Title: Proteins of the soluble (cytoplasmic) fraction of nitrogen-fixing Azotobacter vinelandii (1 to 373 of 747)

Azotobacter vinelandii is a free-living soil bacterium that fixes nitrogen in air using an oxygen-sensitive nitrogenase. Cells were grown with ammonium and then moved to nitrogen-free medium to induce nitrogen fixation. They were broken by sonication, and the supernatant left after ultracentrifugation at 100,000 × g was taken as the soluble fraction. This fraction holds cytoplasmic and probably also periplasmic proteins.

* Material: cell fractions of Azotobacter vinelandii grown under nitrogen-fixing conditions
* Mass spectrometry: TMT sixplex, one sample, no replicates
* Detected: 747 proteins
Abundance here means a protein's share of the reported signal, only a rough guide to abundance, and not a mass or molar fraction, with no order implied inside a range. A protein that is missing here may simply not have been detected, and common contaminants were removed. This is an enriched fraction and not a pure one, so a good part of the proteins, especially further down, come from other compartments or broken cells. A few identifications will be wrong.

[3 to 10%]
groEL (chaperonin GroEL/Hsp60) [[gene=groEL]].

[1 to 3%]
aceE (pyruvate dehydrogenase, E1 component) [[gene=aceE]]; acnB (Aconitate hydratase 2) [[gene=acnB]]; ahpC (Alkyl hydroperoxide reductase) [[gene=ahpC]]; eda-1 (KDPG aldolase) [[gene=eda-1]]; fumB (fumarate hydratase, class I) [[gene=fumB]]; glnA (glutamine synthetase, type I) [[gene=glnA]]; icd (isocitrate dehydrogenase, NADP-dependent, Icd) [[gene=icd]]; lpdA (dihydrolipoamide dehydrogenase) [[gene=lpdA]]; mosA (Molybdenum storage protein subunit A) [[gene=mosA]]; mosB (Molybdenum storage protein beta subunit, MosB) [[gene=mosB]]; nifH (Nitrogenase iron protein) [[gene=nifH]]; nifK (Nitrogenase molybdenum-iron protein beta chain) [[gene=nifK]]; pgi-1 (Glucose-6-phosphate isomerase) [[gene=pgi-1]]; phbP (phasin protein) [[gene=phbP]]; pykA-1 (Pyruvate kinase) [[gene=pykA-1]]; serA (D-3-phosphoglycerate dehydrogenase) [[gene=serA]]; sodB (Fe-Superoxide dismutase) [[gene=sodB]]; tuf (translation elongation factor Tu) [[gene=tuf]]; [locus_tag=Avin_07980] (Iron-containing alcohol dehydrogenase); [locus_tag=Avin_11700] (Cold shock domain family protein).

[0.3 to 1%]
ahcY (S-adenosyl-L-homocysteine hydrolase) [[gene=ahcY]]; aldA (aldehyde dehydrogenase (NAD+)) [[gene=aldA]]; algC (Phosphomannomutase/phosphoglucomutase AlgC) [[gene=algC]]; algD (GDP-mannose 6-dehydrogenase) [[gene=algD]]; atpA (ATP synthase F1, alpha subunit) [[gene=atpA]]; atpD (ATP synthase F1, beta subunit) [[gene=atpD]]; bfr (bacterioferritin) [[gene=bfr]]; cspA (Cold-shock-like protein) [[gene=cspA]]; edd-2 (6-phosphogluconate dehydratase) [[gene=edd-2]]; efp (translation elongation factor P) [[gene=efp]]; eno-6 (Enolase) [[gene=eno-6]]; etfB2 (Electron transfer flavoprotein beta-subunit) [[gene=etfB2]]; fba (class II fructose-1,6-bisphosphate aldolase) [[gene=fba]]; fusA (translation elongation factor G) [[gene=fusA]]; glcB (malate synthase G) [[gene=glcB]]; gltA (Citrate synthase I) [[gene=gltA]].
glyA (glycine hydroxymethyltransferase) [[gene=glyA]]; groES (Co-chaperonin GroES/Cpn10) [[gene=groES]]; ilvC (Acetohydroxy acid isomeroreductase) [[gene=ilvC]]; katG (heme catalase/peroxidase HPI) [[gene=katG]]; lpd (Pyruvate dehydrogenase complex, E2 component) [[gene=lpd]]; metE (5-methyltetrahydropteroyltriglutamate-- homocysteine S-methyltransferase) [[gene=metE]]; nifD (Nitrogenase molybdenum-iron protein alpha chain:Nitrogenase component I, alpha chain) [[gene=nifD]]; nifU (Nitrogen fixation Fe-S cluster scaffold protein) [[gene=nifU]]; ohr (organic hydroperoxide resistance protein (OsmC family)) [[gene=ohr]]; pgk (Phosphoglycerate kinase) [[gene=pgk]]; pgl-2 (6-phosphogluconolactonase) [[gene=pgl-2]]; phbA (polyhydroxybutyrate biosynthetic beta-ketothiolase) [[gene=phbA]]; phbB (Acetoacetl-CoA reductase in PHB biosynthesis) [[gene=phbB]]; pnp (polyribonucleotide nucleotidyltransferase) [[gene=pnp]]; prkA (serine protein kinase) [[gene=prkA]]; rplA (ribosomal protein L1) [[gene=rplA]].
rplI (50S ribosomal protein L9) [[gene=rplI]]; rplK (50S ribosomal protein L11) [[gene=rplK]]; rplL (50S ribosomal protein L7/L12) [[gene=rplL]]; rplV (50S ribosomal protein L22) [[gene=rplV]]; rpsA (30S ribosomal protein S1) [[gene=rpsA]]; sdhA (succinate dehydrogenase flavoprotein subunit) [[gene=sdhA]]; sucA (2-oxoglutarate dehydrogenase, E1 component) [[gene=sucA]]; sucB (Dihydrolipoyllysine-residue succinyltransferase component of 2-oxoglutarate dehydrogenase complex, SucB) [[gene=sucB]]; tig (trigger factor) [[gene=tig]]; trxA (Thioredoxin 1, trx1) [[gene=trxA]]; tsf (Translation elongation factor Ts) [[gene=tsf]]; [locus_tag=Avin_00380] (Flavoprotein, WrbA family); [locus_tag=Avin_01360] (conserved hypothetical protein); [locus_tag=Avin_16040] (hypothetical protein); [locus_tag=Avin_17670] (PfkB-family carbohydrate kinase); [locus_tag=Avin_18740] (Acetyl-CoA hydrolase/transferase).
[locus_tag=Avin_23600] (histone-like bacterial DNA-binding protein); [locus_tag=Avin_24750] (nitroreductase); [locus_tag=Avin_27210] (glyceraldehyde-3-phosphate dehydrogenase); [locus_tag=Avin_41140] (OmpA family protein); [locus_tag=Avin_45950] (flavodoxin I); [locus_tag=Avin_47210] (alpha/beta fold hydrolase).

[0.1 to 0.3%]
accC (acetyl-CoA carboxylase, biotin carboxylase) [[gene=accC]]; acpP (acyl carrier protein) [[gene=acpP]]; adk (Adenylate kinase) [[gene=adk]]; argD (Acetylornithine and succinylornithine aminotransferase) [[gene=argD]]; argJ (arginine biosynthesis bifunctional protein ArgJ) [[gene=argJ]]; aroA (3-phosphoshikimate 1-carboxyvinyltransferase / Prephenate dehydrogenase) [[gene=aroA]]; atpC (F1 sector of membrane-bound ATP synthase, epsilon subunit) [[gene=atpC]]; atpF (F0 sector of membrane-bound ATP synthase, subunit B) [[gene=atpF]]; atpH (F1 sector of membrane-bound ATP synthase, delta subunit) [[gene=atpH]]; carB (Carbamoyl-phosphate synthase, large subunit, glutamine-dependent) [[gene=carB]]; ccoP (cytochrome c oxidase, cbb3-type, subunit III) [[gene=ccoP]]; clpP (Peptidase S14, ClpP) [[gene=clpP]]; cysK (Cysteine synthase K/M:Cysteine synthase K) [[gene=cysK]]; dnaK (chaperone protein DnaK) [[gene=dnaK]]; eno-1 (Enolase) [[gene=eno-1]]; fabB (3-oxoacyl-(acyl-carrier-protein) synthase, FabB) [[gene=fabB]]; fbp (fructose-1,6-bisphosphatase) [[gene=fbp]]; fliC (Flagellin) [[gene=fliC]]; frr (ribosome recycling factor) [[gene=frr]]; galU (UTP-glucose-1-phosphate uridylyltransferase) [[gene=galU]].
gcvT3 (glycine cleavage system T protein) [[gene=gcvT3]]; glnK (Nitrogen regulatory protein P-II GlnK) [[gene=glnK]]; grpE (GrpE protein) [[gene=grpE]]; ilvE (Branched-chain amino acid aminotransferase I) [[gene=ilvE]]; lipA (lipoic acid synthetase) [[gene=lipA]]; lysC (Aspartate kinase, monofunctional class) [[gene=lysC]]; maeB (malate dehydrogenase (oxaloacetate decarboxylating) (NADP+)) [[gene=maeB]]; metK (S-adenosylmethionine synthetase) [[gene=metK]]; mqo (malate:quinone-oxidoreductase) [[gene=mqo]]; mucD (HtrA serine protease) [[gene=mucD]]; ndh (uncoupled NADH:quinone oxidoreductase) [[gene=ndh]]; ndk (Nucleoside-diphosphate kinase) [[gene=ndk]]; nifF (Flavodoxin, nifF) [[gene=nifF]]; oprG-1 (OmpW family outer membrane porin) [[gene=oprG-1]]; petA (ubiquinol-cytochrome c reductase, iron-sulfur subunit) [[gene=petA]]; pgm-2 (2,3-bisphosphoglycerate-independent phosphoglycerate mutase) [[gene=pgm-2]]; ppsA (phosphoenolpyruvate synthase) [[gene=ppsA]]; prpB (methylisocitrate lyase) [[gene=prpB]]; pykA-6 (Pyruvate kinase) [[gene=pykA-6]]; ribH (6,7-dimethyl-8-ribityllumazine synthase) [[gene=ribH]].
rplN (50S ribosomal protein L14) [[gene=rplN]]; rplT (50S ribosomal protein L20) [[gene=rplT]]; rpmC (50S ribosomal protein L29) [[gene=rpmC]]; rpoA (DNA-directed RNA polymerase, alpha subunit) [[gene=rpoA]]; rpoB (DNA-directed RNA polymerase, beta subunit) [[gene=rpoB]]; rpsC (30S ribosomal protein S3) [[gene=rpsC]]; rpsE (30S ribosomal protein S5) [[gene=rpsE]]; rpsG (30S ribosomal protein S7) [[gene=rpsG]]; rpsJ (30S ribosomal protein S10) [[gene=rpsJ]]; rraA (Regulator of ribonuclease activity A, RraA) [[gene=rraA]]; scrB (sucrose or/and sucrose-6-phosphate hydrolase) [[gene=scrB]]; sdhB (succinate dehydrogenase iron-sulfur subunit) [[gene=sdhB]]; secB (protein-export chaperone SecB) [[gene=secB]]; sodA (CU-Zn Superoxide dismutase) [[gene=sodA]]; speC (Ornithine decarboxylase) [[gene=speC]]; sthA (soluble pyridine nucleotide transhydrogenase) [[gene=sthA]]; talB-3 (transaldolase) [[gene=talB-3]]; trpC (Indole-3-glycerol-phosphate synthase) [[gene=trpC]]; typA (small GTP-binding protein TypA) [[gene=typA]]; tyrB (tyrosine aminotransferase) [[gene=tyrB]].
yajC (preprotein translocase, YajC subunit) [[gene=yajC]]; zwf-1 (Glucose-6-phosphate dehydrogenase) [[gene=zwf-1]]; zwf-2 (Glucose-6-phosphate dehydrogenase) [[gene=zwf-2]]; [locus_tag=Avin_01490] (conserved hypothetical protein); [locus_tag=Avin_06150] (50S ribosomal protein L10); [locus_tag=Avin_06370] (50S ribosomal protein L5); [locus_tag=Avin_06390] (30S ribosomal protein S8); [locus_tag=Avin_06470] (30S ribosomal protein S13); [locus_tag=Avin_06670] (Thioredoxin protein); [locus_tag=Avin_12870] (organic solvent tolerance ABC efflux transporter, substrate binding protein); [locus_tag=Avin_12880] (organic solvent tolerance ABC efflux transporter, auxiliary component); [locus_tag=Avin_13940] (TonB-dependent receptor); [locus_tag=Avin_14040] (Glutaredoxin4 protein); [locus_tag=Avin_17950] (Cold-shock DNA-binding domain-containing protein); [locus_tag=Avin_23510] (peptidylprolyl isomerase); [locus_tag=Avin_27030] (Inositol monophosphatase); [locus_tag=Avin_29200] (Trimeric LpxA-like superfamily protein); [locus_tag=Avin_32730] (VacJ-like lipoprotein); [locus_tag=Avin_35150] (Aminopeptidase, M18 family); [locus_tag=Avin_35160] (Zinc-containing alcohol dehydrogenase-like protein).
[locus_tag=Avin_39700] (Ferredoxin); [locus_tag=Avin_39730] (IMP dehydrogenase); [locus_tag=Avin_41230] (D-glycerate dehydrogenase); [locus_tag=Avin_41530] (ribosomal protein L25); [locus_tag=Avin_47460] (ThiJ/PfpI family protein); [locus_tag=Avin_47580] (HemX-like protein); [locus_tag=Avin_48300] (Fumarylacetoacetate (FAA) hydrolase family protein); [locus_tag=Avin_50800] (conserved hypothetical protein); [locus_tag=Avin_51060] (glutaredoxin-related protein); [locus_tag=Avin_51780] (alpha-glucosidase).

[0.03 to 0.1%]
accA (acetyl-CoA carboxylase, carboxyl transferase, alpha subunit) [[gene=accA]]; accB (acetyl-CoA carboxylase, biotin carboxyl carrier protein) [[gene=accB]]; acnD (2-methylisocitrate dehydratase, Fe/S-dependent) [[gene=acnD]]; acoA (acetoin:2,6-dichlorophenolindophenol oxidoreductase alpha subunit, AcoA) [[gene=acoA]]; acoB (acetoin:2,6-dichlorophenolindophenol oxidoreductase beta subunit AcoB) [[gene=acoB]]; agaA (Agarase) [[gene=agaA]]; alaS (alanyl-tRNA synthetase) [[gene=alaS]]; aldH (aldehyde dehydrogenase (NAD+)) [[gene=aldH]]; alg44 (alginate biosynthesis protein Alg44) [[gene=alg44]]; algF (Alginate biosynthesis protein) [[gene=algF]]; argB (N-Acetylglutamate kinase) [[gene=argB]]; argC (N-acetyl-gamma-glutamyl-phosphate reductase) [[gene=argC]]; argG (Argininosuccinate synthase) [[gene=argG]]; aroB (3-dehydroquinate synthase) [[gene=aroB]]; asd (aspartate-semialdehyde dehydrogenase, Asd) [[gene=asd]]; aspS (aspartyl-tRNA synthetase) [[gene=aspS]].
atpG (F1 sector of membrane-bound ATP synthase, gamma subunit) [[gene=atpG]]; carA (Carbamoyl-phosphate synthase, small subunit) [[gene=carA]]; cccA (Cytochrome c Catalase, CCC) [[gene=cccA]]; ccoN (cytochrome c oxidase, cbb3-type, subunit I) [[gene=ccoN]]; ccoO (cytochrome c oxidase, cbb3-type, subunit II) [[gene=ccoO]]; clpB (ATP-dependent protease) [[gene=clpB]]; clpX (ATP-dependent Clp protease, ATP binding subunit ClpX) [[gene=clpX]]; csd2 (CRISPR-associated protein Csd2) [[gene=csd2]]; csrA (carbon storage regulator, CsrA) [[gene=csrA]]; cysI (Sulfite reductase, beta subunit (hemoprotein)) [[gene=cysI]]; cysN (Adenylylsulfate kinase/ Sulfate Adenylyltransferase subunit 1) [[gene=cysN]]; dapA (dihydrodipicolinate synthase) [[gene=dapA]]; dapB (dihydrodipicolinate reductase) [[gene=dapB]]; dapD (2,3,4,5-tetrahydropyridine-2-carboxylate N-succinyltransferase) [[gene=dapD]]; ddl (D-alanine--D-alanine ligase) [[gene=ddl]]; dksA (RNA polymerase binding protein DksA) [[gene=dksA]].
eftA1 (Electron transfer flavoprotein, alpha subunit) [[gene=eftA1]]; erpA (essential respiratory protein A, ErpA) [[gene=erpA]]; fabA (3-hydroxydecanoyl-(acyl carrier protein) dehydratase, FabA) [[gene=fabA]]; fabG (3-oxoacyl (acyl carrier protein) reductase) [[gene=fabG]]; fabI (NADH-dependent enoyl-ACP reductase) [[gene=fabI]]; fadA (fatty-acid oxidation complex beta-subunit FadA) [[gene=fadA]]; fadB1 (fatty acid oxidation complex alpha subunit FadB) [[gene=fadB1]]; fklB (Peptidylprolyl isomerase) [[gene=fklB]]; fpr1 (NADPH: ferredoxin reductase) [[gene=fpr1]]; fruB (fructose-specific multiphosphoryl transfer protein) [[gene=fruB]]; fruK (1-phosphofructokinase) [[gene=fruK]]; fruR (Transcriptional regulator protein, LacI family) [[gene=fruR]]; ftsA (cell division protein FtsA) [[gene=ftsA]]; ftsZ (cell division protein FtsZ) [[gene=ftsZ]]; fumC2 (Fumarate hydratase class II protein) [[gene=fumC2]]; glk-2 (glucokinase) [[gene=glk-2]].
glmM (phosphoglucosamine mutase) [[gene=glmM]]; gltB (Glutamate synthase large subunit protein) [[gene=gltB]]; glxI (lactoylglutathione lyase) [[gene=glxI]]; greA (Prokaryotic transcription elongation factor GreA) [[gene=greA]]; guaA (GMP synthase) [[gene=guaA]]; hemB (Delta-aminolevulinic acid dehydratase) [[gene=hemB]]; hemL (glutamate-1-semialdehyde-2,1-aminomutase) [[gene=hemL]]; hfq (RNA chaperone Hfq) [[gene=hfq]]; hisD (histidinol dehydrogenase, HisD) [[gene=hisD]]; ilvD (Dihydroxy-acid dehydratase) [[gene=ilvD]]; ilvH (Acetolactate synthase, small subunit) [[gene=ilvH]]; infB (translation initiation factor IF-2) [[gene=infB]]; infC (translation initiation factor IF-3) [[gene=infC]]; iscAnif (Nitrogen fixation Fe-S cluster assembly protein IscAnif) [[gene=iscAnif]]; iscS (Cysteine desulfurase IscS) [[gene=iscS]]; iscU (Iron-sulfur cluster assembly scaffold protein) [[gene=iscU]].
kdsA (3-deoxy-8-phosphooctulonate synthase) [[gene=kdsA]]; leuB (3-isopropylmalate dehydrogenase, LeuB) [[gene=leuB]]; leuD (3-isopropylmalate dehydratase small subunit , LeuD) [[gene=leuD]]; lysS (lysyl-tRNA synthetase) [[gene=lysS]]; metG (methionyl-tRNA synthetase, class Ia) [[gene=metG]]; metZ (O-succinylhomoserine sulfhydrylase protein) [[gene=metZ]]; minD (septum site-determining protein MinD) [[gene=minD]]; mpl (UDP-N-acetylmuramate:L-alanyl-gamma-D-glutamyl-meso-diaminopimelate ligase) [[gene=mpl]]; nafY (Nitrogen fixation-related protein, gamma subunit) [[gene=nafY]]; nifS (Nitrogen fixation cysteine desulfurase, nifS) [[gene=nifS]]; nqrA (Na-translocating NADH-ubiquinone oxidoreductase protein, subunit A) [[gene=nqrA]]; ntrC (nitrogen regulation protein, sigma 54-dependent response regulator NtrC (NR(I))) [[gene=ntrC]]; nuoB (NADH-ubiquinone oxidoreductase, chain beta) [[gene=nuoB]]; nuocd (NADH-ubiquinone oxidoreductase, chain cd) [[gene=nuocd]]; nuoF (NADH-quinone oxidoreductase, F subunit) [[gene=nuoF]]; nuoG (NADH-quinone oxidoreductase, chain G) [[gene=nuoG]].
nusA (Transcription termination factor NusA) [[gene=nusA]]; nusG (transcription termination/antitermination factor NusG) [[gene=nusG]]; ompH (Outer membrane chaperone Skp) [[gene=ompH]]; pckA (phosphoenolpyruvate carboxykinase) [[gene=pckA]]; pdxJ (pyridoxal phosphate biosynthetic protein PdxJ) [[gene=pdxJ]]; pepA (Leucyl aminopeptidase) [[gene=pepA]]; petC (ubiquinol--cytochrome c reductase, cytochrome c1) [[gene=petC]]; pfpI (cysteine peptidase PfpI protein) [[gene=pfpI]]; phaJ (3-Re enoyl-CoA hydratase PhaJ) [[gene=phaJ]]; phbC (PHB synthase) [[gene=phbC]]; ppa (inorganic pyrophosphatase) [[gene=ppa]]; ppc (Phosphoenolpyruvate carboxylase) [[gene=ppc]]; proS (prolyl-tRNA synthetase) [[gene=proS]]; ptsP (Phosphoenolpyruvate-protein phosphotransferase) [[gene=ptsP]]; purA (Adenylosuccinate synthetase) [[gene=purA]]; purB (Adenylosuccinate lyase) [[gene=purB]].
purH (bifunctional phosphoribosylaminoimidazolecarboxamide formyltransferase) [[gene=purH]]; purL (phosphoribosylformylglycinamidine synthase) [[gene=purL]]; purT (Phosphoribosylglycinamide formyltransferase) [[gene=purT]]; pycA (pyruvate carboxylase subunit A) [[gene=pycA]]; pycB (pyruvate carboxylase subunit B) [[gene=pycB]]; recA (bacterial DNA recombination protein) [[gene=recA]]; rhdA (Rhodanese) [[gene=rhdA]]; rho (transcription termination factor Rho protein) [[gene=rho]]; ribB (3,4-Dihydroxy-2-butanone 4-phosphate synthase/GTP cyclohydrolase II) [[gene=ribB]]; rne (Ribonuclease E) [[gene=rne]]; rnfG1 (Electron transport complex, RnfABCDGE type, G subunit) [[gene=rnfG1]]; rplX (50S ribosomal protein L24) [[gene=rplX]]; rpmB (ribosomal protein L28) [[gene=rpmB]]; rpmD (50S ribosomal protein L30) [[gene=rpmD]]; rpmE (ribosomal protein L31) [[gene=rpmE]]; rpoC (DNA-directed RNA polymerase, beta' subunit) [[gene=rpoC]].
rpsR (30S ribosomal protein S18) [[gene=rpsR]]; scrT (proton/sucrose symporter) [[gene=scrT]]; sdhC (succinate dehydrogenase cytochrome b556 large membrane subunit) [[gene=sdhC]]; sdhD (succinate dehydrogenase cytochrome b556 small membrane subunit) [[gene=sdhD]]; secG (Preprotein translocase SecG subunit) [[gene=secG]]; serC (Phosphoserine aminotransferase) [[gene=serC]]; serS (seryl-tRNA synthetase) [[gene=serS]]; thiC (thiamine biosynthesis protein ThiC) [[gene=thiC]]; thiG (Thiazole biosynthesis (protein ThiG) [[gene=thiG]]; thrS (threonyl-tRNA synthetase) [[gene=thrS]]; tktA-3 (transketolase) [[gene=tktA-3]]; tldD (Peptidase U62, modulator of DNA gyrase activity) [[gene=tldD]]; tldE (Peptidase U62, modulator of DNA gyrase activity) [[gene=tldE]]; trpA (Tryptophan synthase, alpha chain) [[gene=trpA]]; trpB (Tryptophan synthase, beta chain) [[gene=trpB]]; trxB (thioredoxin-disulfide reductase) [[gene=trxB]].
upp (uracil phosphoribosyltransferase (UPRTase)) [[gene=upp]]; valS (valyl-tRNA synthetase) [[gene=valS]]; zwf-4 (Glucose-6-phosphate dehydrogenase) [[gene=zwf-4]]; [locus_tag=Avin_00020] (DNA polymerase III, beta chain 1, 2, and 3 protein); [locus_tag=Avin_00100] (Glycyl-tRNA synthetase protein, beta subunit); [locus_tag=Avin_00220] (coproporphyrinogen III oxidase); [locus_tag=Avin_01090] (oligopeptidase A); [locus_tag=Avin_01760] (Thioesterase superfamily protein); [locus_tag=Avin_01860] (NAD(P) transhydrogenase, subunit alpha part 1); [locus_tag=Avin_02460] (conserved hypothetical protein); [locus_tag=Avin_02800] (Endoribonuclease L-PSP family protein); [locus_tag=Avin_03290] (hypothetical protein); [locus_tag=Avin_03910] (esterase, poly(3-hydroxybutyrate) depolymerase); [locus_tag=Avin_04320] (transglutaminase domain protein); [locus_tag=Avin_05510] (beta-ketoacyl synthase); [locus_tag=Avin_06340] (30S ribosomal protein S17).
[locus_tag=Avin_06650] (conserved hypothetical protein); [locus_tag=Avin_07120] (aquaporin Z); [locus_tag=Avin_07320] (amino acid ABC transporter, perplasmic binding protein); [locus_tag=Avin_08990] (conserved hypothetical protein); [locus_tag=Avin_09000] (Leucyl-tRNA synthetase); [locus_tag=Avin_09370] (AMP nucleosidase); [locus_tag=Avin_09850] (Tellurite resistance TerB); [locus_tag=Avin_10050] (bacterioferritin protein); [locus_tag=Avin_10620] (TonB system transport protein ExbD); [locus_tag=Avin_10630] (tonB-system proton channel, ExbB); [locus_tag=Avin_11920] (glutamine-dependent NAD+ synthase); [locus_tag=Avin_12530] (conserved hypothetical protein); [locus_tag=Avin_12990] (Conserved hypothetical protein DUF 1043); [locus_tag=Avin_13020] (Conserved hypothetical protein); [locus_tag=Avin_13140] (LppC lipoprotein); [locus_tag=Avin_13620] (ygfZ-like protein).
[locus_tag=Avin_14170] (universal stress protein, UspA family); [locus_tag=Avin_15620] (YCII-related domain protein); [locus_tag=Avin_16870] (glucose/ribitol dehydrogenase family protein); [locus_tag=Avin_17570] (3-oxoacid CoA-transferase, subunit A); [locus_tag=Avin_17590] (3-hydroxybutyrate dehydrogenase); [locus_tag=Avin_17680] (conserved hypothetical protein); [locus_tag=Avin_18090] (conserved hypothetical protein); [locus_tag=Avin_18650] (histidine triad (HIT) family protein); [locus_tag=Avin_19040] (Dienelactone hydrolase); [locus_tag=Avin_19790] (Phosphonate ABC transporter, substrate-binding protein); [locus_tag=Avin_19840] (Conserved hypothetical protein 103); [locus_tag=Avin_20130] (conserved hypothetical protein); [locus_tag=Avin_21060] (Enoyl-CoA hydratase/isomerase); [locus_tag=Avin_22300] (adenosine deaminase); [locus_tag=Avin_22760] (Ferritin, Dps family protein); [locus_tag=Avin_26140] (ABC trasporter substrate binding protein).
[locus_tag=Avin_26320] (FAD-dependent pyridine nucleotide-disulphide oxidoreductase); [locus_tag=Avin_27530] (conserved hypothetical protein); [locus_tag=Avin_29330] (conserved hypothetical protein); [locus_tag=Avin_29740] (Succinyl-CoA synthetase, beta subunit); [locus_tag=Avin_32810] (metal-binding protein); [locus_tag=Avin_32980] (3-mercaptopyruvate sulfurtransferase protein); [locus_tag=Avin_33900] (Aldo/Keto reductase with a Twin-arginine translocation pathway signal); [locus_tag=Avin_34340] (KHG/KDPG aldolase); [locus_tag=Avin_35360] (Alkyl hydroperoxide reductase/ Thiol specific antioxidant/ Mal allergen); [locus_tag=Avin_36820] (arsenate reductase); [locus_tag=Avin_36910] (conserved hypothetical protein); [locus_tag=Avin_37800] (NADH:flavin xenobiotic reductase); [locus_tag=Avin_37860] (conserved hypothetical protein); [locus_tag=Avin_39080] (arsC family protein); [locus_tag=Avin_39430] (NADH:flavin oxidoreductase/NADH oxidase); [locus_tag=Avin_40720] (Ribosomal protein S20p).
[locus_tag=Avin_40960] (ABC transporter); [locus_tag=Avin_41110] (Peptidylprolyl isomerase, FKBP-type); [locus_tag=Avin_41320] (conserved hypothetical protein); [locus_tag=Avin_43080] (conserved hypothetical protein); [locus_tag=Avin_43090] (iron-sulfur cluster binding protein-like protein); [locus_tag=Avin_43100] (conserved hypothetical protein); [locus_tag=Avin_43110] (Fe-S/FAD domain protein); [locus_tag=Avin_46010] (conserved hypothetical protein); [locus_tag=Avin_47300] (iron ABC transporter, periplasmic iron-binding protein); [locus_tag=Avin_47330] (Aminopeptidase P); [locus_tag=Avin_47570] (HemY-like protein); [locus_tag=Avin_48620] (Aldose 1-epimerase family protein); [locus_tag=Avin_49090] (Cytochrome C, class II); [locus_tag=Avin_49110] (redox protein); [locus_tag=Avin_50810] (DUF877 family protein); [locus_tag=Avin_50820] (DUF796 family protein).

The most abundant proteins are chaperonins, elongation factor Tu, glycolytic and TCA-cycle enzymes, and oxidative-stress enzymes such as Fe-superoxide dismutase and AhpC. All three nitrogenase subunits (NifH, NifD, NifK) rank high, along with the molybdenum storage proteins MosA and MosB, which fits active nitrogen fixation. Enzymes of polyhydroxybutyrate synthesis and the granule protein phasin are also prominent, reflecting the bacterium's storage polymer.